Danio rerio bco2a – Beta-carotene oxygenase 2a

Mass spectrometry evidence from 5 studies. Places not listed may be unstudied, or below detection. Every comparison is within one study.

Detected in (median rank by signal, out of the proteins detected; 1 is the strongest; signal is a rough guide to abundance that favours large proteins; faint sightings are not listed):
* ventricle: rank 780 of 5000 (1 study)
* liver: rank 940 of 5200 (1 study)
* atrium: rank 1000 of 5300 (1 study)
* heart: rank 580 of 1200 (1 study)
* eye: rank 1800 of 2700 (1 study)
* larva: rank 4000 of 6000 (1 study)